Caenorhabditis elegans CELE_Y104H12D.2 (Piwi domain-containing protein)

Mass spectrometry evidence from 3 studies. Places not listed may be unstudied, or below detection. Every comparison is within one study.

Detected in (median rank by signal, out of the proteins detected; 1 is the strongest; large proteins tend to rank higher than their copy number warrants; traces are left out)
young adult	rank 2600 of 5400 (1 study)
whole animal	rank 3900 of 6000 (1 study)

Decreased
UV-B (60 mJ/cm2, 6 h) vs mock treatment, in whole L1 larvae of Caenorhabditis elegans lin-52(n771) mutants: 1.5× (n=5)